BcDNA.GH08385 (BcDNA.GH08385) in Drosophila melanogaster

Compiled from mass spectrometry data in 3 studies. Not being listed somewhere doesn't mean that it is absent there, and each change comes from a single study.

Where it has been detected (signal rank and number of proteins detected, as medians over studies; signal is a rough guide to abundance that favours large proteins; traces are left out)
- S2R+ cells	rank 2900 of 4300 (1 study)

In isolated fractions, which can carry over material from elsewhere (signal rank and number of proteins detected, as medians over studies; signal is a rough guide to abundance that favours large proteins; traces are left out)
- S2 cells, lipid droplets	rank 400 of 4100 (1 study)
- Kc167 cells, nucleus	rank 730 of 3600 (1 study)